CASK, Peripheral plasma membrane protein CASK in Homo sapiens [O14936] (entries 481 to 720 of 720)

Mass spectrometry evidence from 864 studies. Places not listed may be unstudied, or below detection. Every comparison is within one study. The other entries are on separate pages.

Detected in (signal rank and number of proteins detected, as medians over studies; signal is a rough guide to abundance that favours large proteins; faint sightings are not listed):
• PNT1A cells	#3400 of 5300 (1 study)
• head and neck squamous cell carcinoma tumor	#4500 of 9200 (1 study)
• liver sinusoidal endothelial cells	#3900 of 6800 (1 study)
• HFFF-TERT fibroblasts (Homo sapiens with human cytomegalovirus)	#3600 of 5800 (1 study)
• HCT-15 cells	#3700 of 5900 (2 studies, 3400 to 4000)
• VL-17A cells	#3800 of 6100 (1 study)
• left atrium	#3500 of 5300 (1 study)
• lung endothelial cells	#4500 of 8500 (1 study)
• cardiac endothelial cells	#4500 of 8400 (1 study)
• lymphoma cell lines	#4700 of 9100 (1 study)
• brain endothelial cells	#4600 of 8500 (1 study)
• kidney endothelial cells	#4600 of 8500 (1 study)
• aortic endothelial cells	#4600 of 8600 (1 study)
• testis	#3800 of 5700 (1 study)
• SCaBER cells	#3700 of 5400 (1 study)
• SK-MEL-147 cells	#4400 of 8000 (1 study)
• A549-ACE2 cells (Homo sapiens with Severe acute respiratory syndrome-related coronavirus)	#3800 of 5700 (1 study)
• cholangiocytes	#4300 of 7500 (1 study)
• BJ-5ta cells	#4000 of 6400 (1 study)
• SK-MEL-2 cells	#4100 of 6600 (1 study)
• NCI-H2030 cells	#4000 of 6200 (1 study)
• LPS141 cells	#4200 of 6600 (1 study)
• MM.1S cells	#4500 of 7600 (2 studies, 4100 to 4900)
• SEM cells	#4700 of 8100 (1 study)
• brain microvascular endothelial cells	#4200 of 6300 (2 studies, 3200 to 5200)
• myocardium	#4100 of 6000 (1 study)
• EGI-1 cells	#4000 of 5800 (1 study)
• endothelial colony forming cells	#4800 of 8300 (1 study)
• BLM cells	#4800 of 7700 (1 study)
• LP-1 cells	#5100 of 8100 (1 study)
• Ramos cells	#4600 of 6600 (1 study)

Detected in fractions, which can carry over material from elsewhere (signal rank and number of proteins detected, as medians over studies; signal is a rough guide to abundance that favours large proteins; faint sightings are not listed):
• HAP1 cells, mitochondria	#110 of 2700 (1 study)
• Ewing sarcoma xenograft tumors, plasma membrane (Homo sapiens with Mus musculus)	#110 of 1800 (1 study)
• LAPC-4 cells, extracellular vesicles	#230 of 5600 (1 study)
• iPSC-derived astrocytes, extracellular vesicles	#220 of 3600 (1 study)
• trophectoderm stem cells, extracellular vesicles	#190 of 2300 (1 study)
• A549 cells, early endosomes (Homo sapiens with Influenza A virus)	#390 of 7400 (1 study)
• HIPEC cells, extracellular vesicles	#260 of 2200 (1 study)
• NB-EBC1 cells, plasma membrane	#380 of 5000 (1 study)
• LNCaP cells, extracellular vesicles	#360 of 3800 (1 study)
• iPSC-derived astrocytes, extracellular vesicles (Homo sapiens with JC polyomavirus)	#340 of 3600 (1 study)
• Kelly cells, plasma membrane	#340 of 3400 (1 study)
• iPSC-derived cortical neurons, insoluble fraction	#360 of 3200 (1 study)
• SK-N-BE(2)-C cells, plasma membrane	#450 of 4900 (1 study)
• NBL-S cells, plasma membrane	#470 of 4800 (1 study)
• NGP cells, plasma membrane	#510 of 5500 (1 study)
• MDA-MB-231 cells, extracellular vesicles	#340 of 2100 (1 study)
• A549 cells, late endosomes (Homo sapiens with Influenza A virus)	#620 of 7200 (1 study)
• HIPEC cells, extracellular vesicles (Homo sapiens with Human betaherpesvirus 5)	#350 of 2300 (1 study)
• SW480 cells, extracellular vesicles	#300 of 1600 (2 studies)
• spinal cord, synaptoneurosomes	#560 of 5500 (1 study)
• plasma cells, cell surface	#450 of 3500 (1 study)
• fetal cortex cerebroids, insoluble extracellular matrix fraction	#430 of 2500 (1 study)
• NLF cells, plasma membrane	#580 of 4300 (1 study)
• HEK293 cells, chromatin	#600 of 4500 (1 study)
• glioma cells, extracellular vesicles	#280 of 980 (1 study)
• MCF-7 cells, extracellular vesicles	#400 of 2000 (1 study)
• IMR-5 cells, plasma membrane	#630 of 4500 (1 study)
• neuroblastoma xenograft, plasma membrane	#610 of 4300 (1 study)
• SH-SY5Y cells, plasma membrane	#650 of 4600 (1 study)
• kidney organoids, cellular fraction	#630 of 4100 (1 study)
• HEK293 cells, mitochondria	#590 of 3400 (5 studies, 380 to 1300)
• cerebral cortex, synaptoneurosomes	#800 of 5400 (1 study)
• COLO 205 cells, extracellular vesicles	#510 of 2100 (1 study)
• lung adenocarcinoma cell lines, membranes	#540 of 2200 (1 study)
• ARPE-19 cells, early endosomes	#580 of 2600 (1 study)
• HEK293T cells, extracellular vesicles	#540 of 2100 (3 studies, 120 to 550)
• white matter, extracellular vesicles	#690 of 3500 (1 study)
• Expi293F cells, extracellular vesicles	#640 of 2900 (1 study)
• angular gyrus, sarkosyl-insoluble fraction	#1100 of 7500 (1 study)
• Caco-2 cells, membranes	#640 of 2600 (1 study)
• PANC-1 cells, extracellular vesicles	#640 of 2500 (1 study)
• Huh7 cells, nucleus	#840 of 4200 (1 study)
• metastatic melanoma tissue, extracellular vesicles	#1100 of 6000 (1 study)
• HCT116 cells, membranes	#890 of 3800 (1 study)
• foreskin fibroblasts, nucleus	#1000 of 4500 (1 study)
• iPSC-derived motor neurons, synaptosomes	#930 of 3300 (1 study)
• glioblastoma cells, mitochondria-associated membranes	#1400 of 7500 (1 study)
• angular gyrus, Sarkosyl-soluble fraction	#1100 of 4000 (1 study)
• RPE1 cells, chromatin	#1100 of 4600 (1 study)
• Huh7 cells, cytoplasm	#1300 of 5700 (1 study)
• naive pluripotent stem cells, chromatin	#1500 of 5600 (1 study)
• engineered vascular tissue, soluble extract	#1900 of 8100 (1 study)
• engineered vascular tissue, ECM-enriched extract (guanidine)	#1900 of 7800 (1 study)
• cerebral cortex, microvessels	#1700 of 6100 (1 study)

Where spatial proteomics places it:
• plasma membrane	HFFF2 cells, fibroblasts, U2OS cells, HCC827 cells, NCI-H322 cells, U251 cells, liver, HEK293 cells, SGBS preadipocytes, iNeurons

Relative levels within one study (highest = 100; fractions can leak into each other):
• thyroid cancer cells 100, biliary tract cancer cell lines 85, stomach cancer cell lines 81, liver cancer cell lines 79, down to haematopoietic and lymphoid cancer cell lines 17
• HCC1187 cells 100, HCC1569 cells 83, HCC1954 cells 79, HCC1937 cells 62, down to LCC2 cells 40
• hepatocytes 100, hepatic stellate cells 68, liver sinusoidal endothelial cells 19
• induced pluripotent stem cells 100, HT-29 cells 69, RKO cells 42
• RPMI-7951 cells 100, SK-MEL-3 cells 50, A375 cells 50, SH-4 cells 49, down to G-361 cells 46
• TANOUE cells 100, Kasumi-10 cells 68, CCRF-SB cells 62, TALL-104 cells 59, down to A3 cells 25
• TT cells 100, KYSE-270 cells 77, SU.86.86 cells 70, COR-L24 cells 49
• Caco-2 cells membranes 100, SK-BR-3 cells membranes 9
• fractions of trophectoderm stem cells: extracellular vesicles 100, nanovesicles 2
• CAL-33 cells 100, HEK293T cells 73, SK-N-AS cells 40, Jurkat cells 6
• U2OS cells 100, HEK293T cells 70, HCT116 cells 68, RPE1 cells 50
• HuH-1 cells 100, Huh7 cells 62, SNU-182 cells 55, SNU-387 cells 50, down to Hep3B cells 17
• NCI-H1975 cells 100, MCF7 cells 40, SK-MEL-2 cells 36, A431 cells 35, down to K562 cells 4
• HPAC cells 100, Panc 10.05 cells 47, SW1990 cells 37, AsPC-1 cells 36, down to MIA PaCa-2 cells 13
• LNCaP cells 100, HepG2 cells 76, GAMG cells 68, U2OS cells 38, down to K562 cells 2
• HuH-1 cells 100, Huh7 cells 62, SNU-182 cells 55, SNU-387 cells 49, down to PH5CM-LTb1 cells 9
• NCI-H1975 cells culture medium 100, NCI-H1437 cells culture medium 98, NCI-H23 cells culture medium 30
• JHOC-5 cells 100, OVSAHO cells 45, SK-OV-3 cells 40, IGROV1 cells 39, down to ES-2 cells 25
• fractions of neural stem cells: nucleus 100, whole 63, cytosol 49
• fractions of DiFi cells: extracellular vesicles 100, heavy extracellular vesicles 22
• MOLM-16 cells 100, NOMO-1 cells 76, K562 cells 41
• MDA-MB-231 cells 100, BT-549 cells 4, MCF10A cells 4
• fractions of MDA-MB-231 cells: large extracellular vesicles 100, motile vesicles 93, small extracellular vesicles 82, blebbisomes 40

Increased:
• 6 Gy irradiation (48 h) vs untreated, in PBRM1 knockout cells, in human 1BR3-hTERT immortalized fibroblasts: 1.6-fold (n=2)
• 22Rv1 prostate cancer cells vs benign RWPE-1 cells, both in MEM, in human 22Rv1 prostate cancer cells vs human RWPE-1 benign prostate epithelial cells: 2.2-fold (n=3)
• bleomycin (60 ug/mL, 72 h) vs DMSO control, in human A549 lung adenocarcinoma cells: 1.9-fold (n=5)
• doxycycline-induced EWSR1-FLI1 knockdown vs untreated, in human A673 Ewing sarcoma cells with doxycycline-inducible EWSR1-FLI1 shRNA: 1.6-fold (n=3)
• day 43 vs day 0 of differentiation, in human cerebral organoids derived from stem cells: 1.4-fold (n=4)
• day 70 vs day 0 of differentiation, in human cerebral organoids derived from stem cells: 1.9-fold (n=4)
• day 120 vs day 0 of differentiation, in human cerebral organoids derived from stem cells: 2-fold (n=4)
• cortical organoids (IDMA medium) vs undifferentiated iPSCs, in 10-week cortical organoids differentiated from human induced pluripotent stem cells vs human induced pluripotent stem cells (UCLiOO017-A-1 line): 7.4-fold (n=3)
• cortical organoids (BrainPhys medium) vs undifferentiated iPSCs, in 10-week cortical organoids differentiated from human induced pluripotent stem cells vs human induced pluripotent stem cells (UCLiOO017-A-1 line): 4.4-fold (n=3)
• 14 days of differentiation (PBS) vs undifferentiated, in human neural stem cells differentiated in culture for 14 days vs human neural stem cells in culture: 3.1-fold (n=3)
• embryoid bodies vs iPSCs, in embryoid bodies differentiated from human hi12 iPSCs vs human hi12 induced pluripotent stem cells: 1.4-fold (n=3)
• MRPS27 knockout vs wild type, in human HEK293 cells: 1.7-fold (n=4)
• HNF4A DNA-binding domain deletion vs wild type, at day 9, in hepatic progenitor cells (day 9 of differentiation) derived from human embryonic stem cells: 1.9-fold (n=4)
• ionizing radiation-induced senescence vs proliferating cells, in human hTERT RPE-1 retinal pigment epithelial cells: 1.7-fold (n=4)
• induced hepatocytes vs iPSCs, both control, in induced hepatocytes differentiated from human iPSCs in culture vs human induced pluripotent stem cells: 2.3-fold (n=5)
• Ngn2-induced neurons (18 days) vs hiPSCs, in human hiPSC-derived Ngn2-induced neurons vs human hiPSCs: 4.5-fold (n=2)
• day 2 vs day 0 of neuronal differentiation, in H9 human embryonic stem cells differentiating into induced neurons by NGN2 induction: 1.7-fold (n=2)
• day 4 vs day 0 of neuronal differentiation, in H9 human embryonic stem cells differentiating into induced neurons by NGN2 induction: 2.2-fold (n=2)
• day 6 vs day 0 of neuronal differentiation, in H9 human embryonic stem cells differentiating into induced neurons by NGN2 induction: 2.3-fold (n=2)
• day 8 vs day 0 of neuronal differentiation, in H9 human embryonic stem cells differentiating into induced neurons by NGN2 induction: 2.2-fold (n=2); this study has 2 more such comparisons
• 9 days of differentiation vs undifferentiated iPSCs, in human iPSC-derived NGN2-induced glial-free excitatory neurons (igNeurons) differentiated from iPSCs: 4.7-fold (n=3)
• day 40 neurons vs undifferentiated iPSCs, in human iPSC-derived NGN2-induced glial-free excitatory neurons (igNeurons) differentiated from iPSCs: 7.7-fold (n=3)
• day 7 of neuronal induction vs undifferentiated iPSCs, in human iPSC-derived cells carrying doxycycline-inducible NGN2, cultured feeder-free: 2.9-fold (n=3)
• day 14 of neuronal induction vs undifferentiated iPSCs, in human iPSC-derived cells carrying doxycycline-inducible NGN2, cultured feeder-free: 3.8-fold (n=3)
• day 17 of differentiation vs day 0, in human induced pluripotent stem cells differentiated into keratinocytes in culture: 1.8-fold (n=5)
• day 3 of neuronal differentiation vs undifferentiated iPSCs, in human KOLF2.1J iPSCs differentiated into neurons in culture: 1.6-fold (n=5)
• day 7 of neuronal differentiation vs undifferentiated iPSCs, in human KOLF2.1J iPSCs differentiated into neurons in culture: 4.4-fold (n=5)
• day 10 of neuronal differentiation vs undifferentiated iPSCs, in human KOLF2.1J iPSCs differentiated into neurons in culture: 5.2-fold (n=5)
• day 14 of neuronal differentiation vs undifferentiated iPSCs, in human KOLF2.1J iPSCs differentiated into neurons in culture: 5.9-fold (n=5); this study has 2 more such comparisons
• day 5 vs day 0 of doxycycline-induced NGN3 differentiation, in human NGN3-inducible iPSC-derived neurons (NGN3m line) differentiated in culture: 1.8-fold (n=3)
• day 5 vs day 3 of doxycycline-induced NGN3 differentiation, in human NGN3-inducible iPSC-derived neurons (NGN3m line) differentiated in culture: 1.7-fold (n=3)
• day 9 of differentiation vs day 0 iPSCs, in human Ff-I01 iPSCs differentiated into hepatocyte-like cells in 2D culture: 2.1-fold (n=3)
• day 11 of differentiation vs day 0 iPSCs, in human Ff-I01 iPSCs differentiated into hepatocyte-like cells in 2D culture: 2.5-fold (n=3)
• day 13 of differentiation vs day 0 iPSCs, in human Ff-I01 iPSCs differentiated into hepatocyte-like cells in 2D culture: 3.2-fold (n=3)
• day 17 of differentiation vs day 0 iPSCs, in human Ff-I01 iPSCs differentiated into hepatocyte-like cells in 2D culture: 4-fold (n=2)
• day 21 of differentiation vs day 0 iPSCs, in human Ff-I01 iPSCs differentiated into hepatocyte-like cells in 2D culture: 2.8-fold (n=3)
• apical-out suspension culture vs Matrigel culture, both in differentiation medium for 6 days, in human jejunal enteroids derived from adult stem cells: 1.9-fold (n=4)
• activation for 6 h vs unstimulated, in human Jurkat T cells: 1.6-fold (n=3)
• TGF-β1 (48 h) vs untreated, in culture medium of human kidney PDGFRβ+ mesenchymal cells: 1.4-fold (n=3)
• severe alcohol-related hepatitis vs healthy liver, in RIPA-soluble protein fraction of human liver tissue: 2-fold (n=11)
• severe alcohol-related hepatitis vs alcohol-related cirrhosis, in RIPA-soluble protein fraction of human liver tissue: 1.7-fold (n=12)
• day 15 of differentiation vs day 0, wild type, in human LUHMES cells differentiated towards neurons in culture: 3.1-fold (n=3)
• FGF2 (24 h) vs control, in human MCF-7 breast cancer cells: 2.7-fold (n=3)
• FGF4 (24 h) vs control, in human MCF-7 breast cancer cells: 3-fold (n=3)
• palbociclib (7 days) vs DMSO, in serum-containing medium, in human MDA-MB-231 breast cancer cells: 1.4-fold (n=2)
• palbociclib (7 days) vs DMSO, serum-free medium for the last 24 h, in human MDA-MB-231 breast cancer cells: 1.3-fold (n=3)
• MDA-MB-231 triple-negative breast cancer cells vs non-tumorigenic MCF-10A cells, in human MDA-MB-231 breast cancer cells vs human MCF-10A breast epithelial cells: 26-fold (n=9)
• radioresistant vs parental (radiosensitive), in human MDA-MB-231 triple-negative breast cancer cells: 2.1-fold (n=3)
• doxycycline-induced EWSR1-FLI1 knockdown vs untreated, in human MHH-ES-1 Ewing sarcoma cells with doxycycline-inducible EWSR1-FLI1 shRNA: 3-fold (n=3)
• E14 (1 µM, 18 h) vs DMSO, in human MM.1S multiple myeloma cells: 1.6-fold (n=4)
• differentiation time point 10 vs time point 1, in human iPSC-derived patterned motor neurons: 2.1-fold (n=2)
• day 21 neural stem cells vs day 0 iPSCs, in 3D neural stem cell spheroids derived from human SBAD2 iPSCs by neural induction vs human SBAD2 induced pluripotent stem cells: 3.9-fold (n=5)
• RMC-7977 (168 h) vs DMSO, in human PANC-1 pancreatic cancer cells: 1.5-fold (n=3)
• day 59 duct-like organoids vs day 13 pancreatic progenitors, in pancreatic cells differentiated in vitro from human embryonic stem cell line HUES8: 1.5-fold (n=3)
• day 3 vs day 0 of neuronal induction, 2D culture, in human ReNcell neural stem cells differentiated into neurons: 1.4-fold (n=2)
• day 8 vs day 0 of neuronal induction, 2D culture, in human ReNcell neural stem cells differentiated into neurons: 1.8-fold (n=2)
• day 18 vs day 0 of neuronal induction, 2D culture, in human ReNcell neural stem cells differentiated into neurons: 1.7-fold (n=2)
• day 3 vs day 0 of neuronal induction, 3D culture, in human ReNcell neural stem cells differentiated into neurons: 1.4-fold (n=2); this study has 2 more such comparisons
• palbociclib 6 days vs 2 days, in human RPE1 cells arrested in G1 with palbociclib: 1.5-fold (n=3)
• retinoic acid in 10% FBS for 6 days vs undifferentiated, in human SH-SY5Y neuroblastoma cells: 1.5-fold (n=3)
• differentiation for 10 days vs undifferentiated, wild type, in human SH-SY5Y neuroblastoma cells: 2-fold (n=3)
• 2% DMSO vs N2B27 medium without DMSO, in human naive pluripotent stem cells differentiated in 2D culture toward trophectoderm: 1.6-fold

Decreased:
• PeS-9 (4 µM, 48 h) vs DMSO vehicle, in human 22Rv1 prostate cancer cells: 1.5-fold (n=3)
• SARS-CoV-2 infection vs mock, in primary human brain astrocytes cultured from healthy cortical tissue: 1.3-fold (n=3)
• 3D bioreactor vs 2D plate culture, exomeres, in conditioned medium of human DiFi colorectal cancer cells: 4.8-fold (n=3)
• 3D bioreactor vs 2D plate culture, supermeres, in conditioned medium of human DiFi colorectal cancer cells: quantified only in Supermere 2D (n=3)
• Barrett's esophagus vs normal esophagus, in esophageal biopsies from humans: 2.1-fold (n=5)
• invasive carcinoma vs FOXJ1-negative epithelium, in laser-microdissected epithelial cells from human fallopian tube lesions and high-grade serous carcinoma: 1.7-fold (n=6)
• gefitinib-resistant HCC827/GR vs parental HCC827, in human HCC827 lung adenocarcinoma cells: 13-fold (n=3)
• COX6B1 knockout vs wild type, in human HEK293 cells: 1.7-fold (n=3)
• PSTK knockout vs wild type, both treated with BSO, in human HT-1080 cells: 2-fold (n=5)
• JC polyomavirus infection (day 14) vs mock infection, in small extracellular vesicles from the supernatant of human iPSC-derived astrocytes: 1.9-fold (n=4)
• JC polyomavirus infection (day 21) vs mock infection, in small extracellular vesicles from the supernatant of human iPSC-derived astrocytes: 2.1-fold (n=4)
• passage 0 vs day 17 of differentiation, in human induced pluripotent stem cells differentiated into keratinocytes in culture: 1.5-fold (n=5)
• CL1-5 cell line vs CL1-0 cell line, in membrane proteins from human lung adenocarcinoma cell lines: 20-fold (n=3)
• tamoxifen-resistant (TAMR) vs parental, both serum-starved and unstimulated, in human MCF7 breast cancer cells: 1.6-fold (n=3)
• tamoxifen-resistant (TAMR) cells with 4-hydroxytamoxifen vs parental cells in normal medium, in human MCF7 breast cancer cells: 1.6-fold (n=3)
• 48 h after enzymatic dissociation vs undissociated monolayer, in human induced pluripotent stem cell-derived retinal pigment epithelium monolayers: 1.5-fold (n=3)
• 7 days after wounding vs 1 day after wounding, in full-thickness skin biopsies from leg wounds of healthy older adults: 1.5-fold (n=14)

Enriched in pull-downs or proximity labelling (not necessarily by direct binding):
• wild-type KRAS PhastID pull-down vs no-bait control, in PhastID proximity-labeling streptavidin pull-downs from human A549 cells: quantified only in KRAS WT bait (n=3)
• KRAS G12C PhastID pull-down vs no-bait control, in PhastID proximity-labeling streptavidin pull-downs from human A549 cells: quantified only in KRAS G12C bait (n=3)
• KRAS G12D PhastID pull-down vs no-bait control, in PhastID proximity-labeling streptavidin pull-downs from human A549 cells: quantified only in KRAS G12D bait (n=3)
• KRAS G12V PhastID pull-down vs no-bait control, in PhastID proximity-labeling streptavidin pull-downs from human A549 cells: quantified only in KRAS G12V bait (n=3)
• CD9-TurboID vs cytosolic TurboID, 30 min biotin, in streptavidin pull-downs of biotinylated proteins from CD9-knockout human A549 lung epithelial cells: quantified only in CD9 uninfected 30 min (n=3)
• CD9-TurboID vs cytosolic TurboID, 240 min biotin, in streptavidin pull-downs of biotinylated proteins from CD9-knockout human A549 lung epithelial cells: 9.6-fold (n=3)
• anti-SND1 pull-down vs IgG, uninfected cells, in co-immunoprecipitations from human A549-ACE2 cells: 3-fold (n=2)
• anti-SND1 pull-down vs IgG, SARS-CoV-2 infected cells, in co-immunoprecipitations from human A549-ACE2 cells: 3.8-fold (n=2)
• 2E7 antibody pull-down vs control IgG pull-down, both with in situ crosslinking, in antibody pull-downs from live cultured human cells: quantified only in 2E7 crosslinked (n=2)
• PLK1-3HA pull-down vs control pull-down, in anti-HA pull-downs from human cultured cells arrested in mitosis with nocodazole and treated with BI-2536: 4.8-fold (n=6)
• wild-type Sec61b pull-down vs control pull-down, in Sec61b pull-downs from human HEK293 cells: quantified only in Sec61b WT (n=2)
• EPHB6-BirA*-FLAG pull-down vs YFP-BirA*-FLAG control, in streptavidin pull-downs from human Flp-In T-REx HEK293 cells expressing BirA* fusion proteins, treated with tetracycline and biotin: 20-fold (n=3)
• K57A-Rlig1 pull-down vs bead control, menadione-treated cells, in pull-downs with recombinant K57A-Rlig1 from lysates of human HEK293 Rlig1-knockout cells vs pull-downs with beads alone from lysates of human HEK293 Rlig1-knockout cells: 5.4-fold (n=3)
• miniTurbo-CSNK1G1 (30 min biotin) vs miniTurbo-V5 alone (60 min biotin), in streptavidin pull-downs from human HEK293T cells: quantified only in CK1γ1 bait (n=3)
• miniTurbo-CSNK1G3 (30 min biotin) vs miniTurbo-V5 alone (60 min biotin), in streptavidin pull-downs from human HEK293T cells: quantified only in CK1γ3 bait (n=3)
• with hydroxylamine vs without hydroxylamine, in acyl-biotin exchange pull-downs from human HEK293T cells: 18-fold (n=2)
• EPHA2-BirA*-FLAG BioID vs YFP-BirA*-FLAG control, in streptavidin pull-downs from human HEK293 T-REx cells expressing BirA*-FLAG fusions, induced with tetracycline and treated with biotin: 21-fold (n=3)
• anti-AAK1 IP from wild-type vs AAK1 knockout cells, in anti-AAK1 immunoprecipitates from human hTERT RPE1 cells: 6.8-fold (n=4)
• GFP-TSPN6 pull-down vs GFP alone, in anti-GFP pull-downs from human MCF-7 cells overexpressing GFP-tagged proteins vs anti-GFP pull-downs from human MCF-7 cells overexpressing GFP: 9.9-fold (n=4)
• basolateral biotinylated pull-down vs non-biotinylated background, in NeutrAvidin pull-downs from polarized human T84 cell monolayers on transwell inserts: 6.2-fold (n=4)

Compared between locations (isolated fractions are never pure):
• late vs early endosomes, infected without amphotericin B, in Homo sapiens A549 cells: 1.5-fold lower (n=3)
• density fraction 4 (endo-lysosomal-enriched EVs) vs fraction 1 (plasma membrane-enriched EVs), in extracellular vesicles isolated by density gradient from postmortem brain tissue of individuals with Alzheimer's disease: 1.7-fold higher (n=8)
• P1 subpopulation vs unfractionated bulk sEVs, in Homo sapiens cardiac progenitor cells extracellular vesicles: 3.6-fold higher (n=4)
• isolated cerebral vessels vs bulk cortical tissue, in cortical brain tissue of healthy adult humans: 2.4-fold lower (n=4)
• nucleus vs cytoplasm in mock-infected cells, in Homo sapiens cultured cells: 9-fold higher (n=4)
• supermeres vs extracellular vesicle pellet, 3D culture, in conditioned medium of human DiFi colorectal cancer cells: quantified only in EV pellet 3D (n=3)
• heavy EVs vs small EVs, in conditioned medium of human DiFi colorectal cancer cells grown in a 3D hollow-fiber bioreactor: 2.3-fold lower (n=4)
• non-vesicular fraction vs small EVs, in conditioned medium of human DiFi colorectal cancer cells grown in a 3D hollow-fiber bioreactor: 60-fold lower (n=4)
• foreskin fibroblasts vs HS980 embryonic stem cells, in Homo sapiens: 1.6-fold lower (n=3)
• nuclear vs cytoplasmic fraction, mock-infected, in Homo sapiens foreskin fibroblasts: 6.9-fold higher (n=3)
• nuclear fraction vs cytoplasmic fraction, in Homo sapiens HEK293F cells: 2.3-fold higher (n=4)
• HepG2 cells vs PH5CH hepatocytes, in Homo sapiens: 1.7-fold higher (n=3)
• HLE cells vs PH5CH hepatocytes, in Homo sapiens: 1.7-fold higher (n=3)
• HT-29 cells vs iPSCs, in Homo sapiens: 1.4-fold lower (n=3)
• Huh-7 Lunet hepatoma cells vs HEK293 cells, in Homo sapiens: 1.6-fold higher (n=4)
• HUVECs vs iPSCs, in Homo sapiens: 2.3-fold lower (n=3)
• neurites vs somata, wild-type ZNF804A, in Homo sapiens iPSC-derived cortical neurons: 2.1-fold higher (n=5)
• liver sinusoidal endothelial cells vs hepatocytes, in Homo sapiens: 5.1-fold lower (n=3)
• nucleus vs cytosol, in human neural stem cells: 1.8-fold higher (n=4)
• hSYN1::dTomato+ neurons vs SOX2::EGFP+ progenitors at day 40, in Homo sapiens: 1.4-fold higher (n=3)
• RKO cells vs iPSCs, in Homo sapiens: 2.4-fold lower (n=3)
• small extracellular vesicles vs cell lysate, in human SW480 colorectal cancer cells: 26-fold higher (n=3)
• large extracellular vesicles vs cell lysate, in human SW480 colorectal cancer cells: 24-fold higher (n=3)

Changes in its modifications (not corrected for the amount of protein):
• S313 phosphorylation (O14936): vvDD-IL2 vaccinia virus infection vs mock, in human PANC-1 pancreatic carcinoma cells: 1.6-fold lower (n=4)
• S313 phosphorylation (O14936): 4 days vs 0 min of differentiation, in human pluripotent stem cells differentiating into cerebral organoids: 1.3-fold higher (n=4)
• S403 phosphorylation (O14936): 10% serum (10 min) vs untreated, in human HaCaT cells: 6.3-fold lower (n=4)
• S51 phosphorylation (O14936): 10% serum (10 min) vs untreated, in human HaCaT cells: 2.7-fold lower (n=4)
• S51 phosphorylation (O14936): 10% serum (10 min) vs untreated, in human ML-1 cells: 3.2-fold lower (n=4)
• S51 phosphorylation (O14936): LB-100 (4 µM, 12 h) vs untreated, in human SW-480 colorectal adenocarcinoma cells: 1.6-fold higher (n=4)
• S55 phosphorylation (O14936): vvDD-IL2 vaccinia virus infection vs mock, in human PANC-1 pancreatic carcinoma cells: 1.9-fold lower (n=4)
• S582 phosphorylation (O14936): MRTX1257 (24 h) vs DMSO, in human NCI-H358 lung cancer cells: 1.3-fold higher (n=4)
• Y12 phosphorylation (O14936): 10% serum (10 min) vs untreated, in human BT-474 cells: 100-fold higher (n=4)